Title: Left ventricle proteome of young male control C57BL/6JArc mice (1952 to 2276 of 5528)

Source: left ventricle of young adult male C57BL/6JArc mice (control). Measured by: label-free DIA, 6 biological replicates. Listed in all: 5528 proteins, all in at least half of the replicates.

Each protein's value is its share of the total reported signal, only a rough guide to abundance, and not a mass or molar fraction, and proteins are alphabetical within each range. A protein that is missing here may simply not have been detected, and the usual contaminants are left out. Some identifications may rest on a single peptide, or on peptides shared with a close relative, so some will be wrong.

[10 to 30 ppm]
Abcd1 (ATP-binding cassette sub-family D member 1); Abcf1 (ATP-binding cassette sub-family F member 1); Abhd16a (Phosphatidylserine lipase ABHD16A); Acaca (Acetyl-CoA carboxylase 1); Ace (Angiotensin-converting enzyme); Acy1 (Aminoacylase-1); Add1 (Alpha-adducin); Add3 (Gamma-adducin); Ago2 (Protein argonaute-2); Agrn (Agrin); Ahcyl1 (S-adenosylhomocysteine hydrolase-like protein 1); Alkbh3 (Alpha-ketoglutarate-dependent dioxygenase alkB homolog 3); Alyref (THO complex subunit 4); Anapc2 (Anaphase-promoting complex subunit 2); Ankrd1 (Ankyrin repeat domain-containing protein 1); Ankrd6 (Ankyrin repeat domain-containing protein 6); Anks1a (Ankyrin repeat and SAM domain-containing protein 1A); Apex1 (DNA repair nuclease/redox regulator APEX1); Apoc1 (Apolipoprotein C-I); Appl1 (DCC-interacting protein 13-alpha); Arf4 (ADP-ribosylation factor 4); Arhgap10 (Rho GTPase-activating protein 10); Arl1 (ADP-ribosylation factor-like protein 1); Arpin (Arpin); Asah1 (Acid ceramidase).
Aspn (Asporin); Ass1 (Argininosuccinate synthase); Atxn2 (Ataxin-2); Aurkaip1 (Small ribosomal subunit protein mS38); Azgp1 (Zinc-alpha-2-glycoprotein); Baz2a (Bromodomain adjacent to zinc finger domain protein 2A); Bltp2 (Bridge-like lipid transfer protein family member 2); Bola3 (BolA-like protein 3); Bub3 (Mitotic checkpoint protein BUB3); Capg (Macrophage-capping protein); Capn1 (Calpain-1 catalytic subunit); Caprin1 (Caprin-1); Carnmt1 (Carnosine N-methyltransferase); Ccdc124 (Coiled-coil domain-containing protein 124); Ccdc127 (Coiled-coil domain-containing protein 127); Ccdc51 (Mitochondrial potassium channel); Cd151 (CD151 antigen); Cd47 (Leukocyte surface antigen CD47); Ces2e (Pyrethroid hydrolase Ces2e); Cfb (Complement factor B); Cfi (Complement factor I); Chchd6 (MICOS complex subunit Mic25); Chmp2a (Charged multivesicular body protein 2a); Ckap4 (Cytoskeleton-associated protein 4); Clcc1 (Chloride channel CLIC-like protein 1).
Clint1 (Clathrin interactor 1); Clptm1 (Putative lipid scramblase CLPTM1); Coa3 (Cytochrome c oxidase assembly factor 3 homolog, mitochondrial); Coa6 (Cytochrome c oxidase assembly factor 6 homolog); Copg1 (Coatomer subunit gamma-1); Copg2 (Coatomer subunit gamma-2); Coro1b (Coronin-1B); Coro1c (Coronin-1C); Crkl (Crk-like protein); Csde1 (Cold shock domain-containing protein E1); Cspg4 (Chondroitin sulfate proteoglycan 4); Ctps1 (CTP synthase 1); Ctsa (Lysosomal protective protein); Ctsf (Cathepsin F); Cul1 (Cullin-1); Cul2 (Cullin-2); Dars2 (Aspartate--tRNA ligase, mitochondrial); Dctn4 (Dynactin subunit 4); Dcun1d2 (DCN1-like protein 2); Dhrs7b (Dehydrogenase/reductase SDR family member 7B); Dhx15 (ATP-dependent RNA helicase DHX15); Dlg1 (Disks large homolog 1); Dnajb6 (DnaJ homolog subfamily B member 6); Dnlz (DNL-type zinc finger protein); Dpp3 (Dipeptidyl peptidase 3).
Dpysl3 (Dihydropyrimidinase-related protein 3); Dtd1 (D-aminoacyl-tRNA deacylase 1); Edf1 (Endothelial differentiation-related factor 1); Ehbp1l1 (EH domain-binding protein 1-like protein 1); Ehhadh (Peroxisomal bifunctional enzyme); Eif1ax (Eukaryotic translation initiation factor 1A, X-chromosomal); Eif3i (Eukaryotic translation initiation factor 3 subunit I); Eif3m (Eukaryotic translation initiation factor 3 subunit M); Eif5 (Eukaryotic translation initiation factor 5); Eif5b (Eukaryotic translation initiation factor 5B); Eif6 (Eukaryotic translation initiation factor 6); Emb (Embigin); Emc2 (ER membrane protein complex subunit 2); Emc4 (ER membrane protein complex subunit 4); Emc7 (Endoplasmic reticulum membrane protein complex subunit 7); Emd (Emerin); Eno2 (Gamma-enolase); Enoph1 (Enolase-phosphatase E1); Entpd1 (Ectonucleoside triphosphate diphosphohydrolase 1); Entpd2 (Ectonucleoside triphosphate diphosphohydrolase 2); Epdr1 (Mammalian ependymin-related protein 1); Eps15l1 (Epidermal growth factor receptor substrate 15-like 1); Eri3 (ERI1 exoribonuclease 3); Esam (Endothelial cell-selective adhesion molecule); Esyt1 (Extended synaptotagmin-1).
Fadd (FAS-associated death domain protein); Faf1 (FAS-associated factor 1); Fbl (rRNA 2'-O-methyltransferase fibrillarin); Fbn1 (Fibrillin-1); Fkbp8 (Peptidyl-prolyl cis-trans isomerase FKBP8); Fmnl3 (Formin-like protein 3); Fmo2 (Dimethylaniline monooxygenase [N-oxide-forming] 2); Frmd4a (FERM domain-containing protein 4A); Fscn1 (Fascin); Fsd2 (Fibronectin type III and SPRY domain-containing protein 2); Gaa (Lysosomal alpha-glucosidase); Galk2 (N-acetylgalactosamine kinase); Gatb (Glutamyl-tRNA(Gln) amidotransferase subunit B, mitochondrial); Gclm (Glutamate--cysteine ligase regulatory subunit); Gda (Guanine deaminase); Gnaq (Guanine nucleotide-binding protein G(q) subunit alpha); Gnpat (Dihydroxyacetone phosphate acyltransferase); Gnpda1 (Glucosamine-6-phosphate deaminase 1); Gorasp2 (Golgi reassembly-stacking protein 2); Gpihbp1 (Glycosylphosphatidylinositol-anchored high density lipoprotein-binding protein 1); Gstm3 (Glutathione S-transferase Mu 3); Gstm4 (Glutathione S-transferase Mu 4); Gstt1 (Glutathione S-transferase theta-1); Hacd1 (Very-long-chain (3R)-3-hydroxyacyl-CoA dehydratase 1); Hars2 (Histidine--tRNA ligase, mitochondrial).
Hdac2 (Histone deacetylase 2); Herc4 (Probable E3 ubiquitin-protein ligase HERC4); Hmgb3 (High mobility group protein B3); Hsd17b12 (Very-long-chain 3-oxoacyl-CoA reductase); Hsdl1 (Inactive hydroxysteroid dehydrogenase-like protein 1); Hspb3 (Heat shock protein beta-3); Hsph1 (Heat shock protein 105 kDa); Huwe1 (E3 ubiquitin-protein ligase HUWE1); Hyou1 (Hypoxia up-regulated protein 1); Iah1 (Isoamyl acetate-hydrolyzing esterase 1 homolog); Igkv5-48 (Immunoglobulin kappa variable 5-48); Ilf3 (Interleukin enhancer-binding factor 3); Inppl1 (Phosphatidylinositol 3,4,5-trisphosphate 5-phosphatase 2); Iqgap1 (Ras GTPase-activating-like protein IQGAP1); Irs1 (Insulin receptor substrate 1); Isyna1 (Inositol-3-phosphate synthase 1); Itih4 (Inter alpha-trypsin inhibitor, heavy chain 4); Itpr1 (Inositol 1,4,5-trisphosphate-gated calcium channel ITPR1); Itpr3 (Inositol 1,4,5-trisphosphate-gated calcium channel ITPR3); Ivns1abp (Influenza virus NS1A-binding protein homolog); Jpt1 (Jupiter microtubule associated homolog 1); Kcnj11 (ATP-sensitive inward rectifier potassium channel 11); Klhl40 (Kelch-like protein 40); Kpna3 (Importin subunit alpha-4); Kpna6 (Importin subunit alpha-7).
Krt19 (Keratin, type I cytoskeletal 19); Lactb (Serine beta-lactamase-like protein LACTB, mitochondrial); Lamtor1 (Ragulator complex protein LAMTOR1); Lamtor2 (Ragulator complex protein LAMTOR2); Lamtor5 (Ragulator complex protein LAMTOR5); Lancl2 (LanC-like protein 2); Ldah (Lipid droplet-associated hydrolase); Lipt1 (Lipoyl amidotransferase LIPT1, mitochondrial); Lrrc10 (Leucine-rich repeat-containing protein 10); Lrrc39 (Leucine-rich repeat-containing protein 39); Lrrfip2 (Leucine-rich repeat flightless-interacting protein 2); Lsm3 (U6 snRNA-associated Sm-like protein LSm3); Lsm4 (U6 snRNA-associated Sm-like protein LSm4); Lypla2 (Acyl-protein thioesterase 2); Map2k6 (Dual specificity mitogen-activated protein kinase kinase 6); Mapkapk2 (MAP kinase-activated protein kinase 2); Marcks (Myristoylated alanine-rich C-kinase substrate); Mfn2 (Mitofusin-2); Mlf2 (Myeloid leukemia factor 2); Mob4 (MOB-like protein phocein); Mrc1 (Macrophage mannose receptor 1); Mrpl1 (Large ribosomal subunit protein uL1m); Mrpl10 (Large ribosomal subunit protein uL10m); Mrpl3 (Large ribosomal subunit protein uL3m); Mrpl32 (Large ribosomal subunit protein bL32m).
Mrpl40 (Large ribosomal subunit protein mL40); Mrpl54 (Large ribosomal subunit protein mL54); Mrps15 (Small ribosomal subunit protein uS15m); Mrps16 (Small ribosomal subunit protein bS16m); Mrps17 (Small ribosomal subunit protein uS17m); Mrps18a (Large ribosomal subunit protein mL66); Mrps25 (Small ribosomal subunit protein mS25); Mrps35 (Small ribosomal subunit protein mS35); Mrps7 (Small ribosomal subunit protein uS7m); Mtm1 (Myotubularin); Mtrf1l (Peptide chain release factor 1-like, mitochondrial); Myadml2 (Myeloid-associated differentiation marker-like protein 2); Myg1 (MYG1 exonuclease); Myh1 (Myosin-1); Napg (Gamma-soluble NSF attachment protein); Naprt (Nicotinate phosphoribosyltransferase); Ncln (BOS complex subunit NCLN); Ndufaf5 (Arginine-hydroxylase NDUFAF5, mitochondrial); Nomo1 (BOS complex subunit NOMO1); Nt5c (5'(3')-deoxyribonucleotidase, cytosolic type); Nt5c3b (7-methylguanosine phosphate-specific 5'-nucleotidase); Nudt5 (ADP-sugar pyrophosphatase); Ogt (UDP-N-acetylglucosamine--peptide N-acetylglucosaminyltransferase 110 kDa subunit); Oma1 (Metalloendopeptidase OMA1, mitochondrial); Orm1 (Alpha-1-acid glycoprotein 1).
Ostf1 (Osteoclast-stimulating factor 1); P04945 (Ig kappa chain V-VI region NQ2-6.1); Pacs1 (Phosphofurin acidic cluster sorting protein 1); Pafah1b2 (Platelet-activating factor acetylhydrolase IB subunit alpha2); Paip1 (Polyadenylate-binding protein-interacting protein 1); Pak2 (Serine/threonine-protein kinase PAK 2); Pals2 (Protein PALS2); Pcyox1 (Prenylcysteine oxidase 1); Pcyt1a (Choline-phosphate cytidylyltransferase A); Pdcd10 (Programmed cell death protein 10); Pdia4 (Protein disulfide-isomerase A4); Pepd (Xaa-Pro dipeptidase); Pfdn1 (Prefoldin subunit 1); Pgam5 (Serine/threonine-protein phosphatase PGAM5, mitochondrial); Pgm2 (Phosphopentomutase); Pgrmc2 (Membrane-associated progesterone receptor component 2); Phka1 (Phosphorylase b kinase regulatory subunit alpha, skeletal muscle isoform); Phkb (Phosphorylase b kinase regulatory subunit beta); Phyhd1 (Phytanoyl-CoA dioxygenase domain-containing protein 1); Pi4ka (Phosphatidylinositol 4-kinase alpha); Pml (Protein PML); Pon1 (Serum paraoxonase/arylesterase 1); Ppcs (Phosphopantothenate--cysteine ligase); Ppl (Periplakin); Ppme1 (Protein phosphatase methylesterase 1).
Ppox (Protoporphyrinogen oxidase); Ppp1r12c (Protein phosphatase 1 regulatory subunit 12C); Ppp3r1 (Calcineurin subunit B type 1); Ppp6r3 (Serine/threonine-protein phosphatase 6 regulatory subunit 3); Prkab2 (5'-AMP-activated protein kinase subunit beta-2); Prkcsh (Glucosidase 2 subunit beta); Prmt1 (Protein arginine N-methyltransferase 1); Psme3 (Proteasome activator complex subunit 3); Psme4 (Proteasome activator complex subunit 4); Pter (N-acetyltaurine hydrolase); Ptma (Prothymosin alpha); Ptms (Parathymosin); Ptrh2 (Peptidyl-tRNA hydrolase 2, mitochondrial); Pycr3 (Pyrroline-5-carboxylate reductase 3); Rad23a (UV excision repair protein RAD23 homolog A); Ralbp1 (RalA-binding protein 1); Raly (RNA-binding protein Raly); Rars2 (Probable arginine--tRNA ligase, mitochondrial); Rasip1 (Ras-interacting protein 1); Rbm3 (RNA-binding protein 3); Rer1 (Protein RER1); Rhoc (Rho-related GTP-binding protein RhoC); Rhog (Rho-related GTP-binding protein RhoG); Rnf114 (E3 ubiquitin-protein ligase RNF114); Rpl3 (Large ribosomal subunit protein uL3).
Ruvbl2 (RuvB-like 2); Scamp1 (Secretory carrier-associated membrane protein 1); Scarb2 (Lysosome membrane protein 2); Sec11a (Signal peptidase complex catalytic subunit SEC11A); Sec61a1 (Protein transport protein Sec61 subunit alpha isoform 1); Septin4 (Septin-4); Septin9 (Septin-9); Serpinf2 (Alpha-2-antiplasmin); Sfxn3 (Sideroflexin-3); Shmt1 (Serine hydroxymethyltransferase, cytosolic); Slc25a34 (Solute carrier family 25 member 34); Slc29a1 (Equilibrative nucleoside transporter 1); Slc35b2 (Adenosine 3'-phospho 5'-phosphosulfate transporter 1); Slc35f6 (Solute carrier family 35 member F6); Slk (STE20-like serine/threonine-protein kinase); Smpd2 (Sphingomyelin phosphodiesterase 2); Sncg (Gamma-synuclein); Snrnp70 (U1 small nuclear ribonucleoprotein 70 kDa); Snrpd3 (Small nuclear ribonucleoprotein Sm D3); Snrpg (Small nuclear ribonucleoprotein G); Sntb2 (Beta-2-syntrophin); Snu13 (NHP2-like protein 1); Spcs2 (Signal peptidase complex subunit 2); Srsf4 (Serine/arginine-rich splicing factor 4); Ssb (Lupus La protein homolog).
Ssr1 (Translocon-associated protein subunit alpha); Ssr4 (Translocon-associated protein subunit delta); Stt3a (Dolichyl-diphosphooligosaccharide--protein glycosyltransferase subunit STT3A); Stub1 (E3 ubiquitin-protein ligase CHIP); Stx4 (Syntaxin-4); Tbca (Tubulin-specific chaperone A); Tbcel (Tubulin-specific chaperone cofactor E-like protein); Telo2 (Telomere length regulation protein TEL2 homolog); Tfrc (Transferrin receptor protein 1); Thbd (Thrombomodulin); Them6 (Protein THEM6); Thop1 (Thimet oligopeptidase); Thy1 (Thy-1 membrane glycoprotein); Tjp1 (Tight junction protein 1); Tmed2 (Transmembrane emp24 domain-containing protein 2); Tmed9 (Transmembrane emp24 domain-containing protein 9); Tmem161a (Transmembrane protein 161A); Tmem33 (Transmembrane protein 33); Tmod3 (Tropomodulin-3); Tnni3k (Serine/threonine-protein kinase TNNI3K); Tollip (Toll-interacting protein); Tomm34 (Mitochondrial import receptor subunit TOM34); Tppp (Tubulin polymerization-promoting protein); Tpr (Nucleoprotein TPR); Tra2a (Transformer-2 protein homolog alpha).
Trappc3 (Trafficking protein particle complex subunit 3); Tsn (Translin); Twf1 (Twinfilin-1); Uap1l1 (UDP-N-acetylhexosamine pyrophosphorylase-like protein 1); Ubfd1 (Ubiquitin domain-containing protein UBFD1); Ubqln2 (Ubiquilin-2); Uggt1 (UDP-glucose:glycoprotein glucosyltransferase 1); Uqcc1 (Ubiquinol-cytochrome c reductase complex assembly factor 1); Uso1 (General vesicular transport factor p115); Vars2 (Valine--tRNA ligase, mitochondrial); Vldlr (Very low-density lipoprotein receptor); Vps13c (Intermembrane lipid transfer protein VPS13C); Vps26b (Vacuolar protein sorting-associated protein 26B); Vps36 (Vacuolar protein-sorting-associated protein 36); Vps4a (Vacuolar protein sorting-associated protein 4A); Vta1 (Vacuolar protein sorting-associated protein VTA1 homolog); Wbp2 (WW domain-binding protein 2); Wipi1 (WD repeat domain phosphoinositide-interacting protein 1); Wnk1 (Serine/threonine-protein kinase WNK1); Xirp2 (Xin actin-binding repeat-containing protein 2); Xkr5 (XK-related protein 5); Xpo1 (Exportin-1); Ybx3 (Y-box-binding protein 3); Yif1b (Protein YIF1B); Ykt6 (Synaptobrevin homolog YKT6).